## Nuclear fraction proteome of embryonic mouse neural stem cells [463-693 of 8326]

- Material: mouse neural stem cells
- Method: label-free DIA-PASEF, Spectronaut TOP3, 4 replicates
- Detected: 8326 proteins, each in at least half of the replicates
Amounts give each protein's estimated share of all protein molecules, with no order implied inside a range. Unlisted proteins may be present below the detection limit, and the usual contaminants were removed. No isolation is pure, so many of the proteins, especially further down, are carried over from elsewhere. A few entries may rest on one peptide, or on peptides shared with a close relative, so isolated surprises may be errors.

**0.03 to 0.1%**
- Adnp – Activity-dependent neuroprotector homeobox protein [usual location: nucleus and chromosome]
- Aldh18a1 – Delta-1-pyrroline-5-carboxylate synthase [usual location: mitochondrion]
- Ap2a2 – AP-2 complex subunit alpha-2 [usual location: cell membrane and membrane]
- Arid1a – AT-rich interactive domain-containing protein 1A [usual location: nucleus]
- Atp5pd – ATP synthase peripheral stalk subunit d, mitochondrial [usual location: mitochondrion]
- Atp5po – ATP synthase peripheral stalk subunit OSCP, mitochondrial [usual location: mitochondrion]
- Bcas2 – Pre-mRNA-splicing factor SPF27 [usual location: nucleus and nucleolus]
- Bud31 – Protein BUD31 homolog [usual location: nucleus]
- C1qbp – Complement component 1 Q subcomponent-binding protein, mitochondrial [usual location: mitochondrion and nucleus]
- Calu – Calumenin [usual location: endoplasmic reticulum and Golgi]
- Ccdc71 – Coiled-coil domain-containing protein 71
- Cdh2 – Cadherin-2 [usual location: cell membrane and sarcolemma]
- Celf2 – CUGBP Elav-like family member 2 [usual location: nucleus and cytoplasm]
- Chaf1a – Chromatin assembly factor 1 subunit A [usual location: nucleus]
- Cherp – Calcium homeostasis endoplasmic reticulum protein [usual location: cytoplasm and perinuclear region]
- Cirbp – Cold-inducible RNA-binding protein [usual location: nucleus and nucleoplasm]
- Clta – Clathrin light chain A [usual location: cytoplasmic vesicle membrane and membrane]
- Cmas – N-acylneuraminate cytidylyltransferase [usual location: nucleus]
- Cnn3 – Calponin-3
- Cox7a2 – Cytochrome c oxidase subunit 7A2, mitochondrial [usual location: mitochondrion]
- Crnkl1 – Crooked neck-like protein 1 [usual location: nucleus]
- Csnk2a1 – Casein kinase II subunit alpha [usual location: nucleus]
- Ctbp2 – C-terminal-binding protein 2 [usual location: nucleus and synapse]
- Ctcf – Transcriptional repressor CTCF [usual location: nucleus and nucleoplasm]
- Ctnna2 – Catenin alpha-2 [usual location: cell membrane and cytoplasm]
- Cyb5r3 – NADH-cytochrome b5 reductase 3 [usual location: endoplasmic reticulum and mitochondrion]
- Cyp51a1 – Lanosterol 14-alpha demethylase [usual location: endoplasmic reticulum and microsome membrane]
- Dad1 – Dolichyl-diphosphooligosaccharide--protein glycosyltransferase subunit DAD1 [usual location: endoplasmic reticulum]
- Ddx18 – ATP-dependent RNA helicase DDX18 [usual location: nucleus and nucleolus]
- Ddx46 – Probable ATP-dependent RNA helicase DDX46 [usual location: nucleus and cajal body]
- Dhrs4 – Dehydrogenase/reductase SDR family member 4 [usual location: peroxisome]
- Dmap1 – DNA methyltransferase 1-associated protein 1 [usual location: nucleus and cytoplasm]
- Efnb1 – Ephrin-B1 [usual location: cell membrane and membrane raft]
- Ehmt2 – Histone-lysine N-methyltransferase EHMT2 [usual location: nucleus and chromosome]
- Eif4a1 – Eukaryotic initiation factor 4A-I [usual location: cytoplasm and perinuclear region]
- Elavl3 – ELAV-like protein 3
- Ewsr1 – RNA-binding protein EWS [usual location: nucleus and cytoplasm]
- Fkbp4 – Peptidyl-prolyl cis-trans isomerase FKBP4 [usual location: cytoplasm and cytosol]
- Fn1 – Fibronectin [usual location: secreted and extracellular space]
- Glyr1 – Cytokine-like nuclear factor N-PAC [usual location: nucleus and chromosome]
- Gnb2 – Guanine nucleotide-binding protein G(I)/G(S)/G(T) subunit beta-2 [usual location: cytoplasm and perinuclear region]
- H2bc21 – Histone H2B type 2-E [usual location: nucleus and chromosome]
- Hsd17b12 – Very-long-chain 3-oxoacyl-CoA reductase [usual location: endoplasmic reticulum]
- Hsp90aa1 – Heat shock protein HSP 90-alpha [usual location: nucleus and cytoplasm]
- Hspa1l – Heat shock 70 kDa protein 1-like
- Hyou1 – Hypoxia up-regulated protein 1 [usual location: endoplasmic reticulum]
- Ik – Protein Red [usual location: nucleus and nucleoplasm]
- Itpr2 – Inositol 1,4,5-trisphosphate-gated calcium channel ITPR2 [usual location: endoplasmic reticulum and cytoplasmic vesicle]
- Kif2c – Kinesin-like protein KIF2C [usual location: cytoplasm and cytoskeleton]
- Ktn1 – Kinectin [usual location: endoplasmic reticulum]
- Lig3 – DNA ligase 3 [usual location: nucleus]
- Lsm6 – U6 snRNA-associated Sm-like protein LSm6 [usual location: cytoplasm and nucleus]
- Lyar – Cell growth-regulating nucleolar protein [usual location: nucleus and nucleolus]
- Mapre1 – Microtubule-associated protein RP/EB family member 1 [usual location: cytoplasm and cytoskeleton]
- Mcm7 – DNA replication licensing factor MCM7 [usual location: nucleus and chromosome]
- Mcph1 – Microcephalin [usual location: cytoplasm and cytoskeleton]
- Mlec – Malectin [usual location: endoplasmic reticulum]
- Mn1 – Transcriptional activator MN1 [usual location: nucleus]
- Morf4l1 – Mortality factor 4-like protein 1 [usual location: nucleus]
- Msn – Moesin [usual location: cell membrane and cytoplasm]
- Mtdh – Protein LYRIC [usual location: endoplasmic reticulum and nucleus]
- Myl12b – Myosin regulatory light chain 12B
- Myof – Myoferlin [usual location: cell membrane and nucleus]
- Ncam1 – Neural cell adhesion molecule 1 [usual location: cell membrane]
- Nfyc – Nuclear transcription factor Y subunit gamma [usual location: nucleus]
- Nr2f1 – COUP transcription factor 1 [usual location: nucleus]
- Nup133 – Nuclear pore complex protein Nup133 [usual location: nucleus and nuclear pore complex]
- Nup160 – Nuclear pore complex protein Nup160 [usual location: nucleus and nuclear pore complex]
- Nup35 – Nucleoporin NUP35 [usual location: nucleus and nuclear pore complex]
- Nup50 – Nuclear pore complex protein Nup50 [usual location: nucleus and nuclear pore complex]
- Nup54 – Nuclear pore complex protein Nup54 [usual location: nucleus and nuclear pore complex]
- Nup62 – Nuclear pore glycoprotein p62 [usual location: nucleus and nuclear pore complex]
- Paf1 – RNA polymerase II-associated factor 1 homolog [usual location: nucleus]
- Pafah1b1 – Platelet-activating factor acetylhydrolase IB subunit beta [usual location: cytoplasm and cytoskeleton]
- Pals1 – Protein PALS1 [usual location: Golgi and cell membrane]
- Pclaf – PCNA-associated factor [usual location: nucleus and cytoplasm]
- Pds5b – Sister chromatid cohesion protein PDS5 homolog B [usual location: nucleus]
- Pelp1 – Proline-, glutamic acid- and leucine-rich protein 1 [usual location: nucleus and nucleolus]
- Pgk1 – Phosphoglycerate kinase 1 [usual location: cytoplasm and cytosol]
- Plec – Plectin [usual location: cytoplasm and cytoskeleton]
- Pnn – Pinin [usual location: nucleus and cell junction]
- Pogz – Pogo transposable element with ZNF domain [usual location: nucleus and chromosome]
- Ppia – Peptidyl-prolyl cis-trans isomerase A [usual location: cytoplasm and secreted]
- Ppil1 – Peptidyl-prolyl cis-trans isomerase-like 1 [usual location: nucleus]
- Ppp1cb – Serine/threonine-protein phosphatase PP1-beta catalytic subunit [usual location: cytoplasm and nucleus]
- Ppp1cc – Serine/threonine-protein phosphatase PP1-gamma catalytic subunit [usual location: cytoplasm and nucleus]
- Ppp2r1a – Serine/threonine-protein phosphatase 2A 65 kDa regulatory subunit A alpha isoform [usual location: cytoplasm and nucleus]
- Prkcsh – Glucosidase 2 subunit beta [usual location: endoplasmic reticulum]
- Prp4k – Serine/threonine-protein kinase PRP4 homolog [usual location: nucleus and chromosome]
- Prpf4 – U4/U6 small nuclear ribonucleoprotein Prp4 [usual location: nucleus]
- Ptk7 – Inactive tyrosine-protein kinase 7 [usual location: membrane and cell junction]
- Rac1 – Ras-related C3 botulinum toxin substrate 1 [usual location: cell membrane and melanosome]
- Rae1 – mRNA export factor [usual location: cytoplasm and nucleus]
- Rbm22 – Pre-mRNA-splicing factor RBM22 [usual location: nucleus and cytoplasm]
- Rbmx – RNA-binding motif protein, X chromosome [usual location: nucleus]
- Rbmxl1 – RNA binding motif protein, X-linked-like-1 [usual location: nucleus]
- Rbpj – Recombining binding protein suppressor of hairless [usual location: nucleus and cytoplasm]
- Rdx – Radixin [usual location: cell membrane and cytoplasm]
- Rfc2 – Replication factor C subunit 2 [usual location: nucleus]
- Ric1 – Guanine nucleotide exchange factor subunit RIC1 [usual location: cytoplasm and cytosol]
- Rif1 – Telomere-associated protein RIF1 [usual location: nucleus and chromosome]
- Rnf2 – E3 ubiquitin-protein ligase RING2 [usual location: nucleus and cytoplasm]
- Rnf213 – E3 ubiquitin-protein ligase RNF213 [usual location: cytoplasm and cytosol]
- Rpl18a – Large ribosomal subunit protein eL20 [usual location: cytoplasm]
- Rpl36a – Large ribosomal subunit protein eL42 [usual location: cytoplasm]
- Rps10 – Small ribosomal subunit protein eS10 [usual location: cytoplasm and nucleus]
- Rps11 – Small ribosomal subunit protein uS17 [usual location: cytoplasm and nucleus]
- Rps12 – Small ribosomal subunit protein eS12 [usual location: nucleus and nucleolus]
- Rps15a – Small ribosomal subunit protein uS8 [usual location: cytoplasm and nucleus]
- Rrp9 – U3 small nucleolar RNA-interacting protein 2 [usual location: nucleus and nucleolus]
- Rtn4 – Reticulon-4 [usual location: endoplasmic reticulum and cell membrane]
- Rttn – Rotatin [usual location: cytoplasm and cytoskeleton]
- Sall1 – Sal-like protein 1 [usual location: nucleus]
- Sec61g – Protein transport protein Sec61 subunit gamma [usual location: endoplasmic reticulum]
- Septin2 – Septin-2 [usual location: cytoplasm and cytoskeleton]
- Serbp1 – SERPINE1 mRNA-binding protein 1 [usual location: cytoplasm and nucleus]
- Set – Protein SET [usual location: cytoplasm and cytosol]
- Skp1 – S-phase kinase-associated protein 1
- Slc2a1 – Solute carrier family 2, facilitated glucose transporter member 1 [usual location: cell membrane and photoreceptor inner segment]
- Sltm – SAFB-like transcription modulator [usual location: nucleus]
- Smarcd3 – SWI/SNF-related matrix-associated actin-dependent regulator of chromatin subfamily D member 3 [usual location: nucleus]
- Smc4 – Structural maintenance of chromosomes protein 4 [usual location: nucleus and cytoplasm]
- Snrpf – Small nuclear ribonucleoprotein F [usual location: cytoplasm and cytosol]
- Snrpg – Small nuclear ribonucleoprotein G [usual location: cytoplasm and cytosol]
- Sptan1 – Spectrin alpha chain, non-erythrocytic 1 [usual location: cytoplasm and cytoskeleton]
- Sptbn1 – Spectrin beta chain, non-erythrocytic 1 [usual location: cytoplasm and cytoskeleton]
- Srsf4 – Serine/arginine-rich splicing factor 4 [usual location: nucleus]
- Supt6h – Transcription elongation factor SPT6 [usual location: nucleus]
- Suz12 – Polycomb protein Suz12 [usual location: nucleus and chromosome]
- Tecr – Very-long-chain enoyl-CoA reductase [usual location: endoplasmic reticulum]
- Thoc3 – THO complex subunit 3 [usual location: nucleus]
- Tial1 – Nucleolysin TIAR [usual location: nucleus and cytoplasm]
- Tjp1 – Tight junction protein 1 [usual location: cell membrane and cell junction]
- Tma7 – Translation machinery-associated protein 7
- Tmx1 – Thioredoxin-related transmembrane protein 1 [usual location: endoplasmic reticulum and mitochondrion]
- Tpm3 – Tropomyosin alpha-3 chain [usual location: cytoplasm and cytoskeleton]
- Tpx2 – Targeting protein for Xklp2 [usual location: nucleus and cytoplasm]
- Tufm – Elongation factor Tu, mitochondrial [usual location: mitochondrion]
- Ubtfl1 – Upstream-binding factor 1-like protein 1 [usual location: cytoplasm and nucleus]
- Usp39 – Ubiquitin carboxyl-terminal hydrolase 39 [usual location: nucleus]
- Usp7 – Ubiquitin carboxyl-terminal hydrolase 7 [usual location: nucleus and cytoplasm]
- Vapa – Vesicle-associated membrane protein-associated protein A [usual location: endoplasmic reticulum and cell membrane]
- Vcp – Transitional endoplasmic reticulum ATPase [usual location: cytoplasm and cytosol]
- Wdr43 – WD repeat-containing protein 43 [usual location: nucleus and nucleolus]
- Wdr82 – WD repeat-containing protein 82 [usual location: nucleus and chromosome]
- Ybx1 – Y-box-binding protein 1 [usual location: cytoplasm and nucleus]
- Ywhag – 14-3-3 protein gamma [usual location: cytoplasm and cytosol]
- Ywhaq – 14-3-3 protein theta [usual location: cytoplasm]
- Zc3h4 – Zinc finger CCCH domain-containing protein 4 [usual location: chromosome]
- Zfr – Zinc finger RNA-binding protein [usual location: nucleus and cytoplasm]
- Zmym2 – Zinc finger MYM-type protein 2 [usual location: nucleus]
- Zmym4 – Zinc finger MYM-type protein 4
- Znf219 – Zinc finger protein 219 [usual location: nucleus]

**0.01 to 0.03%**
- Actn4 – Alpha-actinin-4 [usual location: nucleus and cytoplasm]
- Akap8 – A-kinase anchor protein 8 [usual location: nucleus and nucleolus]
- Aldh2 – Aldehyde dehydrogenase, mitochondrial [usual location: mitochondrion]
- Aldoa – Fructose-bisphosphate aldolase A [usual location: cytoplasm and myofibril]
- Arpc4 – Actin-related protein 2/3 complex subunit 4 [usual location: cytoplasm and cytoskeleton]
- Atp1b3 – Sodium/potassium-transporting ATPase subunit beta-3 [usual location: apical cell membrane and basolateral cell membrane]
- Atp5me – ATP synthase F(0) complex subunit e, mitochondrial [usual location: mitochondrion]
- Atrx – Transcriptional regulator ATRX [usual location: nucleus and chromosome]
- Bcl11a – BCL11 transcription factor A [usual location: cytoplasm and nucleus]
- Cadm1 – Cell adhesion molecule 1 [usual location: cell membrane and synaptic cell membrane]
- Cdc42 – Cell division control protein 42 homolog [usual location: cell membrane and midbody]
- Cdk1 – Cyclin-dependent kinase 1 [usual location: nucleus and cytoplasm]
- Chaf1b – Chromatin assembly factor 1 subunit B [usual location: nucleus and cytoplasm]
- Ckap4 – Cytoskeleton-associated protein 4 [usual location: endoplasmic reticulum and cell membrane]
- Ckap5 – Cytoskeleton-associated protein 5 [usual location: cytoplasm and cytoskeleton]
- Creb1 – Cyclic AMP-responsive element-binding protein 1 [usual location: nucleus]
- Ctnnd1 – Catenin delta-1 [usual location: cell junction and adherens junction]
- Eif4g1 – Eukaryotic translation initiation factor 4 gamma 1 [usual location: cytoplasm and nucleus]
- Flna – Filamin-A [usual location: cytoplasm and cell cortex]
- Fyttd1 – UAP56-interacting factor [usual location: nucleus and nucleoplasm]
- G3bp1 – Ras GTPase-activating protein-binding protein 1 [usual location: cytoplasm and cytosol]
- Gnai3 – Guanine nucleotide-binding protein G(i) subunit alpha-3 [usual location: cytoplasm and cell membrane]
- Gnb1 – Guanine nucleotide-binding protein G(I)/G(S)/G(T) subunit beta-1
- Gtf3c4 – General transcription factor 3C polypeptide 4 [usual location: nucleus]
- Hdgfl3 – Hepatoma-derived growth factor-related protein 3 [usual location: nucleus]
- Hip1 – Huntingtin-interacting protein 1 [usual location: cytoplasm and nucleus]
- Ina – Alpha-internexin
- Ldb1 – LIM domain-binding protein 1 [usual location: nucleus]
- Mcm4 – DNA replication licensing factor MCM4 [usual location: nucleus and chromosome]
- Mogs – Mannosyl-oligosaccharide glucosidase [usual location: endoplasmic reticulum]
- Morc2a – ATPase MORC2A [usual location: nucleus and cytoplasm]
- Mre11 – Double-strand break repair protein MRE11 [usual location: nucleus and chromosome]
- Mrpl12 – Large ribosomal subunit protein bL12m [usual location: mitochondrion]
- Nfia – Nuclear factor 1 A-type [usual location: nucleus]
- Nova1 – RNA-binding protein Nova-1 [usual location: nucleus]
- Nup107 – Nuclear pore complex protein Nup107 [usual location: nucleus and nuclear pore complex]
- Nup155 – Nuclear pore complex protein Nup155 [usual location: nucleus and nuclear pore complex]
- Pax6 – Paired box protein Pax-6 [usual location: nucleus and cytoplasm]
- Pcbp4 – Poly(rC)-binding protein 4 [usual location: cytoplasm]
- Pdcd11 – Protein RRP5 homolog [usual location: nucleus and nucleolus]
- Pdha1 – Pyruvate dehydrogenase E1 component subunit alpha, somatic form, mitochondrial [usual location: mitochondrion]
- Pgap1 – GPI inositol-deacylase [usual location: endoplasmic reticulum]
- Pgrmc1 – Membrane-associated progesterone receptor component 1 [usual location: microsome membrane and endoplasmic reticulum]
- Pin4 – Peptidyl-prolyl cis-trans isomerase NIMA-interacting 4 [usual location: nucleus and nucleolus]
- Polr2c – DNA-directed RNA polymerase II subunit RPB3 [usual location: nucleus]
- Polr2g – DNA-directed RNA polymerase II subunit RPB7 [usual location: nucleus]
- Ptx3 – Pentraxin-related protein PTX3 [usual location: secreted]
- Pum3 – Pumilio homolog 3 [usual location: nucleus and nucleolus]
- Pycr2 – Pyrroline-5-carboxylate reductase 2 [usual location: cytoplasm and mitochondrion]
- Rab7a – Ras-related protein Rab-7a [usual location: cytoplasmic vesicle and phagosome membrane]
- Ranbp2 – E3 SUMO-protein ligase RanBP2 [usual location: nucleus and nuclear pore complex]
- Rbm19 – Probable RNA-binding protein 19 [usual location: nucleus and nucleolus]
- Rbmx2 – RNA-binding motif protein, X-linked 2 [usual location: nucleus]
- Rcc1 – Regulator of chromosome condensation [usual location: nucleus and chromosome]
- Rfc5 – Replication factor C subunit 5 [usual location: nucleus]
- Rpa2 – Replication protein A 32 kDa subunit [usual location: nucleus and pml body]
- Rpl15 – Large ribosomal subunit protein eL15 [usual location: cytoplasm]
- Rpl19 – Large ribosomal subunit protein eL19 [usual location: cytoplasm]
- Rpl24 – Large ribosomal subunit protein eL24 [usual location: cytoplasm]
- Rpl27a – Large ribosomal subunit protein uL15 [usual location: cytoplasm]
- Rpl28 – Large ribosomal subunit protein eL28 [usual location: cytoplasm]
- Rpl35a – Large ribosomal subunit protein eL33 [usual location: cytoplasm]
- Rps17 – Small ribosomal subunit protein eS17 [usual location: cytoplasm and nucleus]
- Rps23 – Small ribosomal subunit protein uS12 [usual location: cytoplasm and cytosol]
- Rrp12 – RRP12-like protein [usual location: nucleus and nucleolus]
- Sdha – Succinate dehydrogenase [ubiquinone] flavoprotein subunit, mitochondrial [usual location: mitochondrion]
- Sec11a – Signal peptidase complex catalytic subunit SEC11A [usual location: endoplasmic reticulum]
- Selenoh – Selenoprotein H
- Sesn2 – Sestrin-2 [usual location: cytoplasm]
- Srrm2 – Serine/arginine repetitive matrix protein 2 [usual location: nucleus]
- Supt5h – Transcription elongation factor SPT5 [usual location: nucleus]
- Sympk – Symplekin [usual location: cytoplasm and cytoskeleton]
- U2af1 – Splicing factor U2AF 35 kDa subunit [usual location: nucleus]
- Uqcrfs1 – Cytochrome b-c1 complex subunit Rieske, mitochondrial [usual location: mitochondrion]
- Utp3 – Something about silencing protein 10 [usual location: nucleus and nucleolus]
- Ylpm1 – YLP motif-containing protein 1 [usual location: nucleus]
- Zc3h18 – Zinc finger CCCH domain-containing protein 18 [usual location: nucleus]
- Znf462 – Zinc finger protein 462 [usual location: nucleus]